**Pdpr, FI22513p1, Drosophila melanogaster [Q9W4K8]**

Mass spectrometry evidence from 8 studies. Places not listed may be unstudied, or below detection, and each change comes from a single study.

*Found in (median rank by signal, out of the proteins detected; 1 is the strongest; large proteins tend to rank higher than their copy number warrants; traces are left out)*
S2R+ cells [no. 700 of 4200 (1 study)]
prepupa [no. 1800 of 6900 (1 study)]
flight muscle [no. 1100 of 2200 (1 study)]
head [no. 2000 of 5300 (3 studies, 360 to 2200)]
larva [no. 2300 of 5100 (2 studies, 1900 to 2700)]

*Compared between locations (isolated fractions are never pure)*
jump muscle vs flight muscle — Drosophila melanogaster — 2.1× lower (n=2)